Fnip1 (Folliculin-interacting protein 1), Mus musculus [Q68FD7]

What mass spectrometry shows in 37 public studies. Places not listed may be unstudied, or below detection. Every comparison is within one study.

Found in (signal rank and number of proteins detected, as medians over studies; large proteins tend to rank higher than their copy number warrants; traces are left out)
  NIH-3T3 cells | no. 2600 of 5700 (1 study)
  spermatocytes | no. 2900 of 7000 (1 study)
  round spermatids | no. 2900 of 7000 (1 study)
  testis | no. 3800 of 8500 (4 studies, 2600 to 5800)
  striatum | no. 3500 of 5100 (1 study)
  bone marrow-derived macrophages | no. 4300 of 7200 (2 studies)
  spleen | no. 4700 of 8300 (1 study)
  ML-1 cells | no. 4600 of 7000 (1 study)
  pancreatic islets | no. 5100 of 8500 (2 studies, 4300 to 5800)
  prefrontal cortex | no. 4400 of 6400 (1 study)
  Th2 cells | no. 4800 of 7200 (1 study)
  CD8+ T cells | no. 4700 of 6800 (1 study)
  pluripotent stem cells | no. 4900 of 7000 (1 study)
  MIN6 cells | no. 5400 of 8300 (1 study)
  IMG microglial cells | no. 5400 of 8100 (1 study)
  hepatoma cells | no. 5800 of 8600 (1 study)
  brain | no. 6600 of 9700 (2 studies, 6300 to 6900)

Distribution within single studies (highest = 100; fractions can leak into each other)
  fractions of 4T1 cells: small extracellular vesicles 100, large extracellular vesicles 23, blebbisomes 12

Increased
  livers of adult female mice after 24 h fasting | hepatocyte Tsc1 knockout vs wild type | 1.4x (n=4)
  cultured primary mouse mast cells | IgE and IL-33 vs untreated | 1.5x (n=4)
  mouse embryonic fibroblast (MEF) cells | osmotic stress (sucrose 450 mosm/L, 24 h) vs control medium, both Bpgm knockdown | 1.7x (n=5)

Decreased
  naive CD4 T cells from mouse lymph nodes, FACS sorted and activated for 20 h on plate-bound anti-CD3 and anti-CD28 | Cmtr1 conditional knockout vs control | 1.3x (n=4)
  decellularized extracellular matrix of colon from mice | DSS colitis day 80 vs healthy | 4.4x (n=5)
  cultured early preimplantation embryos of mice | cycloheximide (12 h) vs untreated (12 h) | quantified only in Control 12 h (n=2)
  mouse embryonic fibroblasts with wild-type eIF2α (S/S) | 200 nM halofuginone (5 h) vs untreated, in eIF2α S/S cells | 1.5x (n=2)
  mouse embryonic fibroblasts with non-phosphorylatable eIF2α (S51A, A/A) | 200 nM halofuginone (5 h) vs untreated, in eIF2α A/A cells | 1.3x (n=2)
  mouse embryonic stem cells (E14TG2a) differentiated towards epiblast-like cells | 48 h of epiblast-like cell induction vs untreated | 3x (n=4)
  mouse embryonic stem cells (E14TG2a) differentiated towards epiblast-like cells | 72 h of epiblast-like cell induction vs untreated | 2.9x (n=4)
  Lin-negative leukemia stem cells sorted from spleens of leukemic mice | Slc6a6 (TauT) knockout vs wild type | 2.1x (n=5)
  oocyte-like cells (mini-oocytes) induced in culture from mouse embryonic stem cells vs fully grown oocytes collected from ovaries of mice | 4F mini-oocytes (day 21) vs in vivo fully grown oocytes | 2.1x (n=3)
  sorted male germ cells from mouse testis | early diplotene vs late pachytene spermatocytes | 1.5x (n=3)

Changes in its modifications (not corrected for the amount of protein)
  S220 phosphorylation (UID30540): mouse IB10 embryonic stem cells | 0.1 Gy X-rays vs unirradiated, 0.5 h after irradiation | 2.9x lower (n=6)
  S220 phosphorylation (Q68FD7): liver of mice | long-acting glucagon analogue vs vehicle, chow diet | 1.9x higher (n=4)
  S232 phosphorylation (Q68FD7): liver of mice | long-acting glucagon analogue vs vehicle, chow diet | 1.9x higher (n=4)
  S261 phosphorylation (Q68FD7): mouse embryonic stem cells (E14TG2a) differentiated towards epiblast-like cells | 72 h of epiblast-like cell induction vs untreated | 4.3x lower (n=4)
  S296 phosphorylation (Q68FD7): ULK1/ULK2 double knockout mouse embryonic fibroblasts | HBSS starvation (1 h) vs fed DMEM, in ULK1-re-expressing cells | 1.8x higher (n=5)
  S714 phosphorylation (Q68FD7): ULK1/ULK2 double knockout mouse embryonic fibroblasts | HBSS starvation (1 h) vs fed DMEM, in ULK1-re-expressing cells | 2.1x higher (n=5)
  S945 phosphorylation (Q68FD7): mouse Ba/F3 pro-B cells expressing JAK2 | JAK2 V617F vs wild-type JAK2, both untreated | 1.6x lower (n=4)